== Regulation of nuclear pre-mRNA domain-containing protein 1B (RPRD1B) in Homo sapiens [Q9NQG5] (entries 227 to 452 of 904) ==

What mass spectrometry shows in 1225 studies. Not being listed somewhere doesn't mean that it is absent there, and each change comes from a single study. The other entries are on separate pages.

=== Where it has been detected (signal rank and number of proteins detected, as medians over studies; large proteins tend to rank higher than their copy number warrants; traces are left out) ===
A1847 cells [#1200 of 4400 (1 study)]
MO3.13 cells [#810 of 1800 (4 studies, 490 to 1000)]
KG-1a cells [#1500 of 6000 (1 study)]
skull [#1200 of 4200 (2 studies, 1100 to 1400)]
CCRF-CEM cells [#1100 of 3600 (1 study)]
NCI-H2030 cells [#1400 of 5600 (2 studies, 1300 to 1500)]
HPB-ALL cells [#1100 of 3200 (1 study)]
RKO cells [#1400 of 5600 (8 studies, middle half 1300 to 1600)]
SH-SY5Y cells [#1600 of 7300 (14 studies, middle half 1300 to 1900)]
coronary artery endothelial cells [#1300 of 4700 (3 studies, 950 to 2500)]
pleura [#1400 of 5500 (1 study)]
LNCaP-abl cells [#830 of 1900 (1 study)]
stem cell-derived cerebral organoids [#1400 of 5600 (1 study)]
trophectoderm-like cells [#1800 of 8600 (1 study)]
OVCAR-8 cells [#1500 of 6000 (3 studies, 1400 to 2100)]
IGROV1 cells [#1400 of 5200 (1 study)]
AsPC-1 cells [#1200 of 4000 (3 studies, 1100 to 1500)]
NCI-H1568 cells [#1600 of 7200 (1 study)]
K562 cells [#1500 of 5900 (23 studies, middle half 1200 to 2200)]
HEK293T cells (Homo sapiens with Human immunodeficiency virus 2) [#550 of 820 (1 study)]
spleen [#1100 of 3200 (1 study)]
pericytes [#1600 of 6500 (1 study)]
Huh7 cells [#1600 of 7200 (11 studies, middle half 1300 to 1900)]
TIG-3 cells [#1600 of 6700 (1 study)]
HEK293 cells [#1500 of 5700 (48 studies, middle half 1200 to 1700)]
pluripotent stem cell-derived neurons [#1200 of 4100 (1 study)]
SUP-T1 cells [#1000 of 2700 (2 studies, 850 to 1200)]
neural stem cell spheroids [#1000 of 2600 (1 study)]
lymphoma cell lines [#1900 of 9100 (1 study)]
Hs 578T cells [#1500 of 5600 (2 studies, 1300 to 1700)]
MCF7 and T47D cells [#1700 of 7400 (1 study)]
MDA-MB-231 cells [#1300 of 4200 (39 studies, middle half 980 to 1700)]
LPS141 cells [#1600 of 6600 (1 study)]
LNCaP cells [#1600 of 6100 (6 studies, 680 to 2500)]
MM.1S cells [#1500 of 5600 (8 studies, middle half 1300 to 2200)]
patient-derived tumoroids [#1600 of 6600 (1 study)]
Huh7 cells (Homo sapiens with MERS coronavirus) [#1600 of 6900 (1 study)]
ALL-SIL cells [#1100 of 3300 (1 study)]
BPH1 cells [#790 of 1600 (1 study)]
P12-ICHIKAWA cells [#1200 of 3300 (1 study)]
triple-negative breast cancer cells [#950 of 2300 (1 study)]
JeKo-1 cells [#1500 of 5500 (1 study)]
hematopoietic stem cells [#1200 of 3500 (1 study)]
OCI-AML2 cells [#1500 of 5200 (2 studies, 1100 to 1800)]
brainstem organoids [#1100 of 3000 (1 study)]
RERF-LC-KJ cells [#1100 of 3300 (1 study)]
1BR3-hTERT cells [#1700 of 7400 (1 study)]
iPSC-derived midbrain progenitor cells [#1700 of 6700 (1 study)]
DAOY cells [#1600 of 5900 (2 studies, 800 to 2300)]
AMO-1 cells [#1300 of 3900 (2 studies, 1200 to 1300)]
umbilical cord blood [#950 of 2200 (1 study)]
LOUCY cells [#1200 of 3600 (1 study)]
BT-549 cells [#1600 of 5900 (4 studies, 1200 to 2300)]
CD8+ CAR-T cells [#1600 of 6400 (1 study)]
SK-MEL-2 cells [#1700 of 6600 (1 study)]
cartilage chondrocytes [#1100 of 3100 (1 study)]
iPSC-derived neural cells [#1900 of 8300 (1 study)]
Hs 766T cells [#1000 of 2400 (2 studies, 910 to 1100)]
ChiPS4 cells [#1300 of 3900 (1 study)]
U2OS cells [#1500 of 5400 (17 studies, middle half 1400 to 1700)]
HaCaT cells [#1300 of 3900 (7 studies, 660 to 2900)]
T47D cells [#1300 of 4300 (8 studies, middle half 1200 to 1500)]
cerebral organoids [#1500 of 5400 (9 studies, middle half 620 to 1800)]
HFFF-TERT fibroblasts (Homo sapiens with human cytomegalovirus) [#1600 of 5800 (1 study)]
HAP1 cells [#1700 of 7100 (11 studies, middle half 1600 to 2700)]
1411H cells [#940 of 2100 (1 study)]
iPSC-derived myoblasts [#1600 of 5700 (1 study)]
hCMEC/D3 cells [#1500 of 5500 (2 studies, 1300 to 1700)]
GP2d cells [#1600 of 6200 (1 study)]
MOLM-13 cells [#1600 of 5800 (3 studies, 870 to 2100)]
cultured cancer cells [#1900 of 8300 (1 study)]
PL-21 cells [#1600 of 5700 (1 study)]
SIG-M5 cells [#1600 of 5800 (1 study)]
U251 cells [#1500 of 5400 (3 studies, 940 to 1900)]
neuroblastoma cells [#1100 of 2700 (2 studies, 870 to 1300)]
MFM223 and MDA-MB-231 cells [#1700 of 6900 (1 study)]
iPSC-derived macrophages [#1500 of 5300 (3 studies, 660 to 2400)]
BEAS-2B cells [#1500 of 5100 (2 studies)]
cultured breast cell line [#1800 of 6900 (1 study)]
VM-Cub-1 cells [#1000 of 2400 (1 study)]
cortical organoids [#1500 of 4900 (4 studies, 1300 to 2100)]
3D intestinal model (Homo sapiens with Entamoeba histolytica) [#740 of 1200 (1 study)]
KARPAS-45 cells [#1200 of 3400 (1 study)]
bone marrow leukemic blasts [#980 of 2200 (1 study)]
skin mast cells [#1100 of 2900 (1 study)]
hepatocyte-like cells [#1200 of 3300 (1 study)]
brain organoids (Homo sapiens with Oropouche virus) [#1500 of 5200 (1 study)]
LX-2 cells [#1800 of 7300 (2 studies, 1700 to 1900)]
naive pluripotent stem cells [#1400 of 4300 (1 study)]
oral squamous cell carcinoma [#1400 of 4600 (1 study)]
cancer cell lines [#1800 of 6900 (2 studies, 1300 to 2200)]
Kasumi-1 cells [#1400 of 4500 (3 studies, 730 to 2100)]
JHOC-5 cells [#1800 of 6900 (2 studies, 1400 to 2100)]
pancreatic cancer cell lines [#1300 of 3500 (1 study)]
microglia [#1800 of 7200 (1 study)]
lentoid bodies [#2000 of 8700 (1 study)]
MCF-7 cells [#1500 of 4600 (32 studies, middle half 1100 to 1600)]
THP-1 cells [#1400 of 4400 (19 studies, middle half 1200 to 1700)]
UT-7 cells [#1700 of 5900 (1 study)]
T cells [#1300 of 3700 (7 studies, 800 to 1700)]
esophageal epithelium [#1100 of 2500 (1 study)]
glioblastoma stem cells [#1300 of 3400 (1 study)]
OMM2.3 cells [#1300 of 3300 (1 study)]
monocytes [#1200 of 3000 (3 studies, 1100 to 1700)]
A431/CCKBR cells [#1300 of 3500 (1 study)]
epidermis [#1100 of 2400 (2 studies)]
Burkitt lymphoma tumor [#1500 of 4900 (1 study)]
umbilical vein endothelial cells [#1400 of 4100 (6 studies, 360 to 2700)]
iPSC-derived cardiac cells [#1800 of 6800 (1 study)]
SKOV3-IP1 cells [#1800 of 6300 (1 study)]
imBMEP-A cells [#1300 of 3500 (1 study)]
ME-1 cells [#1700 of 5800 (1 study)]
low-grade serous ovarian carcinoma cell lines [#1600 of 5500 (1 study)]
KMS-34 cells [#1500 of 4700 (1 study)]
iPSC-derived neural stem cells (Homo sapiens with Dengue virus) [#860 of 1500 (1 study)]
H4 neuroglioma cells [#1300 of 3500 (1 study)]
lung tumor [#1500 of 4700 (5 studies, 1300 to 2200)]
iPSC-derived neural stem cells [#860 of 1500 (1 study)]
SW1710 cells [#1100 of 2500 (1 study)]
iPSC-derived cortical neurons [#1700 of 5500 (2 studies, 690 to 2600)]
colorectal tumor [#1600 of 5100 (4 studies, 1400 to 1700)]
ECRF24 cells [#1300 of 3300 (1 study)]
iPSC-derived cardioids [#1500 of 4600 (1 study)]
A549 cells (Homo sapiens with Influenza A virus) [#1900 of 7100 (4 studies, 1500 to 2200)]
nasal mucosa [#1400 of 4000 (1 study)]
N/TERT-1 keratinocytes [#1900 of 6900 (1 study)]
H1792 cells [#1200 of 2900 (1 study)]
MKN cells [#1100 of 2200 (1 study)]
WPMY-1 cells [#1200 of 3100 (1 study)]
activated CD4+ T cells [#1300 of 3400 (1 study)]
kidney [#1300 of 3600 (4 studies, 1200 to 3200)]
HCA2 fibroblasts [#1000 of 2000 (1 study)]
U937 cells [#1700 of 5400 (6 studies, 1100 to 2900)]
MV4-11 cells [#1800 of 6300 (6 studies, 1100 to 2100)]
podocytes [#1200 of 2700 (2 studies, 900 to 1400)]
kidney tubules [#1600 of 5000 (1 study)]
143B cells [#1500 of 4500 (1 study)]
tumor pericytes [#1700 of 5600 (1 study)]
gastric tumor tissue immune cells [#930 of 1600 (1 study)]
AC16 cells (Homo sapiens with Severe acute respiratory syndrome coronavirus 2) [#1500 of 4400 (1 study)]
HPDE cells [#1200 of 2500 (1 study)]
HPAC cells [#1100 of 2400 (3 studies, 950 to 1200)]
vertebra bone marrow [#1700 of 5400 (1 study)]
DLD-1 cells [#1500 of 4200 (8 studies, middle half 1500 to 1700)]
colon cancer cells [#1800 of 6100 (1 study)]
AC16 cells [#1900 of 6500 (2 studies, 1600 to 2100)]
SUM159PT cells [#1700 of 5600 (5 studies, 850 to 2600)]
small airway [#1200 of 2600 (1 study)]
OMM2.5 cells [#1300 of 3400 (1 study)]
Huh7 cells (Homo sapiens with SARS coronavirus) [#1900 of 6500 (1 study)]
CD4+ CAR-T cells [#1700 of 5100 (1 study)]
H4 cells [#1700 of 5100 (1 study)]
NALM-6 cells [#2100 of 8100 (1 study)]
melanoma tumor [#1200 of 2700 (1 study)]
LUHMES cells [#1600 of 4700 (2 studies, 1500 to 1700)]
PEER cells [#1400 of 3400 (1 study)]
breast cell lines [#1100 of 2300 (1 study)]
epidermis of skin equivalent [#1400 of 3700 (1 study)]
Patu-T cells [#1200 of 2800 (1 study)]
D283 Med cells [#2300 of 9600 (1 study)]
iPS cells [#1500 of 3800 (4 studies, 1100 to 2600)]
iPSC-derived neural stem cells (Homo sapiens with Zika virus) [#910 of 1500 (1 study)]
SCC13 cells [#1600 of 4400 (1 study)]
induced pluripotent stem cells [#2000 of 7300 (18 studies, middle half 1700 to 2300)]
Ewing sarcoma xenograft tumors (Homo sapiens with Mus musculus) [#1800 of 5600 (1 study)]
Expi293F cells [#1400 of 3400 (1 study)]
LN-229 cells [#1300 of 2900 (1 study)]
GAMG cells [#2000 of 7000 (2 studies, 1800 to 2100)]
glioblastoma cells [#1900 of 6400 (5 studies, 1000 to 2800)]
HFE cells [#970 of 1700 (1 study)]
THP-1 macrophages [#1700 of 4800 (8 studies, middle half 1600 to 1800)]
BE(2)-C cells [#1800 of 5400 (2 studies, 1300 to 2200)]
SK-MEL-239 cells [#1600 of 4700 (1 study)]
pancreatic ductal adenocarcinoma cells [#910 of 1400 (1 study)]
honeycomb cyst airway [#1400 of 3500 (1 study)]
MDA-MB-231-LM2 cells [#1800 of 5600 (1 study)]
lung airway cells [#930 of 1500 (1 study)]
AGS cells [#1700 of 5300 (3 studies, 1200 to 1800)]
SET-2 cells [#1900 of 5900 (1 study)]
ES-2 cells [#1700 of 4800 (1 study)]
PANC-1 and stellate cell co-culture [#1100 of 2200 (1 study)]
pelvis bone marrow [#1800 of 5500 (1 study)]
pancreatic duct-like organoids [#1700 of 5200 (2 studies, 1600 to 1900)]
differentiated SH-SY5Y cells [#890 of 1300 (1 study)]
A549-ACE2 cells (Homo sapiens with Severe acute respiratory syndrome coronavirus 2) [#1800 of 5700 (3 studies, 1200 to 3300)]
fibroblasts (Homo sapiens with human cytomegalovirus) [#2000 of 6600 (1 study)]
H226 cells [#1400 of 3100 (1 study)]
MCF10A cells [#1900 of 6000 (8 studies, middle half 1600 to 2300)]
A549 cells (Homo sapiens with Simian adenovirus Y25 with Severe acute respiratory syndrome coronavirus 2) [#2000 of 6400 (1 study)]
Mono-Mac-6 cells [#1900 of 6000 (1 study)]
stem cell-derived cardiomyocyte aggregates [#1500 of 4000 (1 study)]
PL45 cells [#1200 of 2500 (1 study)]
RS4;11 cells [#1900 of 5800 (1 study)]
ARPE-19 cells [#2000 of 6600 (2 studies, 1900 to 2100)]
PLB-985 cells [#1900 of 5900 (1 study)]
pluripotent stem cells [#1800 of 5600 (1 study)]
T2 cells [#1700 of 4700 (1 study)]
intrahepatic cholangiocarcinoma cell lines [#1300 of 2700 (1 study)]
MDA-MB-468 cells [#1800 of 5600 (5 studies, 1100 to 3000)]
SW48 cells [#1400 of 3400 (1 study)]
breast [#1900 of 5900 (3 studies, 1400 to 2800)]
RC-K8 cells [#2200 of 7800 (1 study)]
A549-ACE2 cells [#1900 of 5700 (3 studies, 1200 to 3300)]
skin-derived mast cells [#1600 of 4100 (1 study)]
UM-UC-3 cells [#1600 of 4100 (2 studies, 1300 to 1900)]
SK-N-BE(2) cells (Homo sapiens with Human alphaherpesvirus 3) [#1900 of 5600 (1 study)]
MM6 cells [#1900 of 5900 (1 study)]
trophoblast stem cells [#1800 of 5200 (2 studies, 1700 to 1900)]
monocyte-derived macrophages [#1900 of 5700 (7 studies, 1600 to 2400)]
differentiated neural progenitor cells [#1900 of 5900 (1 study)]
Huh7 xenograft tumor (Homo sapiens with Mus musculus) [#1700 of 4400 (1 study)]
ovarian carcinoma [#1700 of 4400 (1 study)]
Capan-2 cells [#1200 of 2400 (3 studies, 1200 to 1300)]
iPSC-derived endothelial cells [#2100 of 6700 (1 study)]
HEK293A cells [#1700 of 4400 (1 study)]
MIA PaCa-2 cells [#1800 of 5200 (11 studies, middle half 1600 to 1900)]
A549-ACE2 cells (Homo sapiens with Severe acute respiratory syndrome-related coronavirus) [#1900 of 5700 (1 study)]
organotypic epidermis [#2100 of 6700 (1 study)]
proximal tubular epithelial cells [#2000 of 6400 (1 study)]
endothelial cells [#1700 of 4300 (1 study)]
SK-N-BE(2) cells [#2000 of 6600 (2 studies, 1800 to 2300)]
mesenchymal stem cells [#2100 of 7200 (2 studies, 1800 to 2500)]
PEO1 cells [#2000 of 6300 (1 study)]
LN-18 cells [#1200 of 2300 (1 study)]
HCT116 cells [#1800 of 5100 (34 studies, middle half 1500 to 2000)]
H292 cells [#1000 of 1700 (1 study)]